## ppiC1 Peptidyl-prolyl cis-trans isomerase C, Pseudomonas aeruginosa

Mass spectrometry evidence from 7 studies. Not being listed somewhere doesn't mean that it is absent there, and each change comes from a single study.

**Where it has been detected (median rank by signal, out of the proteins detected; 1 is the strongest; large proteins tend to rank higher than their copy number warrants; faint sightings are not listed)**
cultured cells (Pseudomonas aeruginosa with Pseudomonas phage WCHPA-P1) [rank 2100 of 3400 (1 study)]
cultured cells [rank 2500 of 4000 (4 studies, 1300 to 2700)]

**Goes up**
nutrient-replete growth vs 48 h nitrogen starvation — Pseudomonas aeruginosa UCBPP-PA14 cells in MOPS minimal medium — 1.8-fold (n=4)
10 µM D3 vs DMSO — Pseudomonas aeruginosa PAO1 cells — 2.6-fold (n=4)

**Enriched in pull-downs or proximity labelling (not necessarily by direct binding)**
heme probe IW02 vs DMSO — probe-labelled, biotin-enriched proteins from Pseudomonas aeruginosa PAO1 cells — 2.8-fold (n=4)